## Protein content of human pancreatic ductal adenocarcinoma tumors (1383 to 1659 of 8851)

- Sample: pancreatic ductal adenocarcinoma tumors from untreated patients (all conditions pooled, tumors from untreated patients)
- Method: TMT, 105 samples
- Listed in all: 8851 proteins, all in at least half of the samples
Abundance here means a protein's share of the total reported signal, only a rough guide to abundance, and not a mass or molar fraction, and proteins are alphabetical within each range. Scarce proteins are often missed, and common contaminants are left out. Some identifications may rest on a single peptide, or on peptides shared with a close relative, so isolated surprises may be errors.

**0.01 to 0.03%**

| symbol | protein name |
| --- | --- |
| ABLIM1 | Actin-binding LIM protein 1 |
| ACAA1 | 3-ketoacyl-CoA thiolase, peroxisomal |
| ADSL | Adenylosuccinate lyase |
| ADSS2 | Adenylosuccinate synthetase isozyme 2 |
| AGL | Glycogen debranching enzyme |
| AGT | Angiotensinogen |
| AIP | AH receptor-interacting protein |
| AKR7A3 | Aldo-keto reductase family 7 member A3 |
| ALDH18A1 | Delta-1-pyrroline-5-carboxylate synthase |
| ARF6 | ADP-ribosylation factor 6 |
| ARHGAP21 | Rho GTPase-activating protein 21 |
| ATP6V1E1 | V-type proton ATPase subunit E 1 |
| BAG2 | BAG family molecular chaperone regulator 2 |
| BAG3 | BAG family molecular chaperone regulator 3 |
| BCAS1 | Breast carcinoma-amplified sequence 1 |
| BIN1 | Myc box-dependent-interacting protein 1 |
| BSG | Basigin |
| BTF3 | Transcription factor BTF3 |
| BTF3L4 | Transcription factor BTF3 homolog 4 |
| C4A | Complement C4-A |
| CAB39 | Calcium-binding protein 39 |
| CBX5 | Chromobox protein homolog 5 |
| CCDC124 | Coiled-coil domain-containing protein 124 |
| CD74 | HLA class II histocompatibility antigen gamma chain |
| CDA | Cytidine deaminase |
| CELF1 | CUGBP Elav-like family member 1 |
| CES1 | Liver carboxylesterase 1 |
| CFP | Properdin |
| CGN | Cingulin |
| CHGA | Chromogranin-A |
| CHGB | Secretogranin-1 |
| CHMP2A | Charged multivesicular body protein 2a |
| CHMP5 | Charged multivesicular body protein 5 |
| CISD1 | CDGSH iron-sulfur domain-containing protein 1 |
| COLGALT1 | Procollagen galactosyltransferase 1 |
| COPE | Coatomer subunit epsilon |
| COPZ1 | Coatomer subunit zeta-1 |
| COX17 | Cytochrome c oxidase copper chaperone |
| COX5A | Cytochrome c oxidase subunit 5A, mitochondrial |
| CPSF1 | Cleavage and polyadenylation specificity factor subunit 1 |
| CTSS | Cathepsin S |
| CUL5 | Cullin-5 |
| CYBB | NADPH oxidase 2 |
| CYC1 | Cytochrome c1, heme protein, mitochondrial |
| CYFIP1 | Cytoplasmic FMR1-interacting protein 1 |
| DAB2 | Disabled homolog 2 |
| DCTN3 | Dynactin subunit 3 |
| DCXR | L-xylulose reductase |
| DDX23 | Probable ATP-dependent RNA helicase DDX23 |
| DDX6 | Probable ATP-dependent RNA helicase DDX6 |
| DNAJA2 | DnaJ homolog subfamily A member 2 |
| DNAJC5 | DnaJ homolog subfamily C member 5 |
| DPP7 | Dipeptidyl peptidase 2 |
| DPYD | Dihydropyrimidine dehydrogenase [NADP(+)] |
| DSG2 | Desmoglein-2 |
| DUSP3 | Dual specificity protein phosphatase 3 |
| EEF1A2 | Elongation factor 1-alpha 2 |
| EHD4 | EH domain-containing protein 4 |
| EIF3D | Eukaryotic translation initiation factor 3 subunit D |
| EIF3E | Eukaryotic translation initiation factor 3 subunit E |
| ENAH | Protein enabled homolog |
| ENSG00000087460 |  |
| ENSG00000173369 |  |
| EPB41L1 | Band 4.1-like protein 1 |
| EPB41L3 | Band 4.1-like protein 3 |
| EPCAM | Epithelial cell adhesion molecule |
| EPS15L1 | Epidermal growth factor receptor substrate 15-like 1 |
| ERLIN2 | Erlin-2 |
| ESYT1 | Extended synaptotagmin-1 |
| ETF1 | Eukaryotic peptide chain release factor subunit 1 |
| EVL | Ena/VASP-like protein |
| EVPL | Envoplakin |
| EXOC4 | Exocyst complex component 4 |
| EXOC5 | Exocyst complex component 5 |
| FABP1 | Fatty acid-binding protein, liver |
| FAM136A | Protein FAM136A |
| FARSA | Phenylalanine--tRNA ligase alpha subunit |
| FGL2 | Fibroleukin |
| FKBP15 | FK506-binding protein 15 |
| FKBP5 | Peptidyl-prolyl cis-trans isomerase FKBP5 |
| FKBP7 | Peptidyl-prolyl cis-trans isomerase FKBP7 |
| FLII | Protein flightless-1 homolog |
| FLOT1 | Flotillin-1 |
| FLOT2 | Flotillin-2 |
| FMOD | Fibromodulin |
| FN3KRP | Ketosamine-3-kinase |
| FNDC1 | Fibronectin type III domain-containing protein 1 |
| G3BP2 | Ras GTPase-activating protein-binding protein 2 |
| GALM | Galactose mutarotase |
| GALNT7 | N-acetylgalactosaminyltransferase 7 |
| GBP1 | Guanylate-binding protein 1 |
| GDA | Guanine deaminase |
| GIMAP4 | GTPase IMAP family member 4 |
| GM2A | Ganglioside GM2 activator |
| GMFG | Glia maturation factor gamma |
| GMPPB | Mannose-1-phosphate guanylyltransferase catalytic subunit beta |
| GMPS | GMP synthase [glutamine-hydrolyzing] |
| GNAI2 | Guanine nucleotide-binding protein G(i) subunit alpha-2 |
| GNPDA1 | Glucosamine-6-phosphate deaminase 1 |
| GOLPH3 | Golgi phosphoprotein 3 |
| GP2 | Pancreatic secretory granule membrane major glycoprotein GP2 |
| GPATCH8 | G patch domain-containing protein 8 |
| GPR108 | Protein GPR108 |
| GPX7 | Glutathione peroxidase 7 |
| GRHPR | Glyoxylate reductase/hydroxypyruvate reductase |
| GSTM2 | Glutathione S-transferase Mu 2 |
| H3-7 | Histone H3-7 |
| HAGH | Hydroxyacylglutathione hydrolase, mitochondrial |
| HDGFL2 | Hepatoma-derived growth factor-related protein 2 |
| HECTD1 | E3 ubiquitin-protein ligase HECTD1 |
| HGS | Hepatocyte growth factor-regulated tyrosine kinase substrate |
| HLA-DRA | HLA class II histocompatibility antigen, DR alpha chain |
| HUWE1 | E3 ubiquitin-protein ligase HUWE1 |
| IGF2R | Cation-independent mannose-6-phosphate receptor |
| IGFBP3 | Insulin-like growth factor-binding protein 3 |
| IGHV6-1 | Immunoglobulin heavy variable 6-1 |
| IKBIP | Inhibitor of nuclear factor kappa-B kinase-interacting protein |
| IL4I1 | L-amino-acid oxidase |
| IMUP | Immortalization up-regulated protein |
| INF2 | Inverted formin-2 |
| ITGA1 | Integrin alpha-1 |
| ITGA2 | Integrin alpha-2 |
| ITIH3 | Inter-alpha-trypsin inhibitor heavy chain H3 |
| ITPR3 | Inositol 1,4,5-trisphosphate-gated calcium channel ITPR3 |
| JPT2 | Jupiter microtubule associated homolog 2 |
| KANK2 | KN motif and ankyrin repeat domain-containing protein 2 |
| KLKB1 | Plasma kallikrein |
| LAMP2 | Lysosome-associated membrane glycoprotein 2 |
| LEMD2 | LEM domain-containing protein 2 |
| LHPP | Phospholysine phosphohistidine inorganic pyrophosphate phosphatase |
| LRBA | Lipopolysaccharide-responsive and beige-like anchor protein |
| LTBP4 | Latent-transforming growth factor beta-binding protein 4 |
| LTN1 | E3 ubiquitin-protein ligase listerin |
| LUC7L3 | Luc7-like protein 3 |
| M6PR | Cation-dependent mannose-6-phosphate receptor |
| MAP2K6 | Dual specificity mitogen-activated protein kinase kinase 6 |
| MAPK3 | Mitogen-activated protein kinase 3 |
| MARCKSL1 | MARCKS-related protein |
| MARS1 | Methionine--tRNA ligase, cytoplasmic |
| MAT2B | Methionine adenosyltransferase 2 subunit beta |
| MISP | Mitotic interactor and substrate of PLK1 |
| MMP2 | 72 kDa type IV collagenase |
| MMP7 | Matrilysin |
| MOGS | Mannosyl-oligosaccharide glucosidase |
| MPRIP | Myosin phosphatase Rho-interacting protein |
| MYCBP2 | E3 ubiquitin-protein ligase MYCBP2 |
| MYO18A | Unconventional myosin-XVIIIa |
| MYO9B | Unconventional myosin-IXb |
| NAPA | Alpha-soluble NSF attachment protein |
| NASP | Nuclear autoantigenic sperm protein |
| NCF1 | Neutrophil cytosol factor 1 |
| NCKAP1 | Nck-associated protein 1 |
| NCKAP1L | Nck-associated protein 1-like |
| NDUFA2 | NADH dehydrogenase [ubiquinone] 1 alpha subcomplex subunit 2 |
| NECAP2 | Adaptin ear-binding coat-associated protein 2 |
| NFKB1 | Nuclear factor NF-kappa-B p105 subunit |
| NHP2 | H/ACA ribonucleoprotein complex subunit 2 |
| NIPSNAP2 | Protein NipSnap homolog 2 |
| NIT2 | Omega-amidase NIT2 |
| NMT1 | Glycylpeptide N-tetradecanoyltransferase 1 |
| NOLC1 | Nucleolar and coiled-body phosphoprotein 1 |
| NUDCD3 | NudC domain-containing protein 3 |
| OAS3 | 2'-5'-oligoadenylate synthase 3 |
| OSBP | Oxysterol-binding protein 1 |
| OXCT1 | Succinyl-CoA:3-ketoacid coenzyme A transferase 1, mitochondrial |
| PAFAH1B3 | Platelet-activating factor acetylhydrolase IB subunit alpha1 |
| PCK2 | Phosphoenolpyruvate carboxykinase [GTP], mitochondrial |
| PDHA1 | Pyruvate dehydrogenase E1 component subunit alpha, somatic form, mitochondrial |
| PDHB | Pyruvate dehydrogenase E1 component subunit beta, mitochondrial |
| PDIA5 | Protein disulfide-isomerase A5 |
| PDXDC1 | Pyridoxal-dependent decarboxylase domain-containing protein 1 |
| PEF1 | Peflin |
| PGLYRP2 | N-acetylmuramoyl-L-alanine amidase |
| PHLDB1 | Pleckstrin homology-like domain family B member 1 |
| PITPNB | Phosphatidylinositol transfer protein beta isoform |
| PITRM1 | Presequence protease, mitochondrial |
| PLCG2 | 1-phosphatidylinositol 4,5-bisphosphate phosphodiesterase gamma-2 |
| PLD3 | 5'-3' exonuclease PLD3 |
| PLIN4 | Perilipin-4 |
| PLOD3 | Multifunctional procollagen lysine hydroxylase and glycosyltransferase LH3 |
| PODN | Podocan |
| PPID | Peptidyl-prolyl cis-trans isomerase D |
| PPIF | Peptidyl-prolyl cis-trans isomerase F, mitochondrial |
| PPIL1 | Peptidyl-prolyl cis-trans isomerase-like 1 |
| PPP3CA | Protein phosphatase 3 catalytic subunit alpha |
| PPP5C | Serine/threonine-protein phosphatase 5 |
| PRPF6 | Pre-mRNA-processing factor 6 |
| PSMD10 | 26S proteasome non-ATPase regulatory subunit 10 |
| PSMD12 | 26S proteasome non-ATPase regulatory subunit 12 |
| PSMD4 | 26S proteasome non-ATPase regulatory subunit 4 |
| PSMD8 | 26S proteasome non-ATPase regulatory subunit 8 |
| PSMD9 | 26S proteasome non-ATPase regulatory subunit 9 |
| PSPC1 | Paraspeckle component 1 |
| PTBP3 | Polypyrimidine tract-binding protein 3 |
| PTGES2 | Prostaglandin E synthase 2 |
| PTK2 | Focal adhesion kinase 1 |
| PTPA | Serine/threonine-protein phosphatase 2A activator |
| PTPN11 | Tyrosine-protein phosphatase non-receptor type 11 |
| PTPRC | Receptor-type tyrosine-protein phosphatase C |
| PXDN | Peroxidasin homolog |
| PYCARD | Apoptosis-associated speck-like protein containing a CARD |
| RAI14 | Ankycorbin |
| RARRES2 | Retinoic acid receptor responder protein 2 |
| RBM17 | Splicing factor 45 |
| REG1B | Lithostathine-1-beta |
| REXO2 | Oligoribonuclease, mitochondrial |
| RHOG | Rho-related GTP-binding protein RhoG |
| RNASET2 | Ribonuclease T2 |
| RNF213 | E3 ubiquitin-protein ligase RNF213 |
| RPA1 | Replication protein A 70 kDa DNA-binding subunit |
| RPA2 | Replication protein A 32 kDa subunit |
| RPS27 | Small ribosomal subunit protein eS27 |
| RPS27L | Ribosomal protein eS27-like |
| RTCA | RNA 3'-terminal phosphate cyclase |
| RTN3 | Reticulon-3 |
| SAFB | Scaffold attachment factor B1 |
| SAR1A | Small COPII coat GTPase SAR1A |
| SCAMP2 | Secretory carrier-associated membrane protein 2 |
| SDF2 | Stromal cell-derived factor 2 |
| SDF2L1 | Stromal cell-derived factor 2-like protein 1 |
| SEC11C | Signal peptidase complex catalytic subunit SEC11C |
| SEPTIN8 | Septin-8 |
| SERPINA4 | Kallistatin |
| SERPIND1 | Heparin cofactor 2 |
| SF3A2 | Splicing factor 3A subunit 2 |
| SF3B5 | Splicing factor 3B subunit 5 |
| SFXN1 | Sideroflexin-1 |
| SFXN3 | Sideroflexin-3 |
| SH3BP4 | SH3 domain-binding protein 4 |
| SHTN1 | Shootin-1 |
| SKIC3 | Superkiller complex protein 3 |
| SLC39A7 | Zinc transporter SLC39A7 |
| SLTM | SAFB-like transcription modulator |
| SMARCC2 | SWI/SNF complex subunit SMARCC2 |
| SMCHD1 | Structural maintenance of chromosomes flexible hinge domain-containing protein 1 |
| SMTN | Smoothelin |
| SNRNP40 | U5 small nuclear ribonucleoprotein 40 kDa protein |
| SNX1 | Sorting nexin-1 |
| SON | Protein SON |
| SPATS2L | SPATS2-like protein |
| SRA1 | Steroid receptor RNA activator 1 |
| SRP54 | Signal recognition particle subunit SRP54 |
| SRPRA | Signal recognition particle receptor subunit alpha |
| SRPRB | Signal recognition particle receptor subunit beta |
| SSRP1 | FACT complex subunit SSRP1 |
| STK10 | Serine/threonine-protein kinase 10 |
| STK4 | Serine/threonine-protein kinase 4 |
| STOM | Stomatin |
| STOML2 | Stomatin-like protein 2, mitochondrial |
| STT3B | Dolichyl-diphosphooligosaccharide--protein glycosyltransferase subunit STT3B |
| STX7 | Syntaxin-7 |
| SUGT1 | Protein SGT1 homolog |
| SUMF2 | Inactive C-alpha-formylglycine-generating enzyme 2 |
| SUMO2 | Small ubiquitin-related modifier 2 |
| TCEA1 | Transcription elongation factor A protein 1 |
| TFAM | Transcription factor A, mitochondrial |
| THUMPD1 | THUMP domain-containing protein 1 |
| TIMM44 | Mitochondrial import inner membrane translocase subunit TIM44 |
| TOP1 | DNA topoisomerase 1 |
| TOR1AIP1 | Torsin-1A-interacting protein 1 |
| TP53I3 | Quinone oxidoreductase PIG3 |
| TRAP1 | Heat shock protein 75 kDa, mitochondrial |
| TRIP11 | Thyroid receptor-interacting protein 11 |
| TRIP6 | Thyroid receptor-interacting protein 6 |
| TST | Thiosulfate sulfurtransferase |
| TUBB6 | Tubulin beta-6 chain |
| TUBGCP6 | Gamma-tubulin complex component 6 |
| UBA3 | NEDD8-activating enzyme E1 catalytic subunit |
| UBE2K | Ubiquitin-conjugating enzyme E2 K |
| UBLCP1 | Ubiquitin-like domain-containing CTD phosphatase 1 |
| UFC1 | Ubiquitin-fold modifier-conjugating enzyme 1 |
| UFD1 | Ubiquitin recognition factor in ER-associated degradation protein 1 |
| UPF1 | Regulator of nonsense transcripts 1 |
| UQCRFS1 | Cytochrome b-c1 complex subunit Rieske, mitochondrial |
| UTRN | Utrophin |
| VIL1 | Villin-1 |
| VPS13C | Intermembrane lipid transfer protein VPS13C |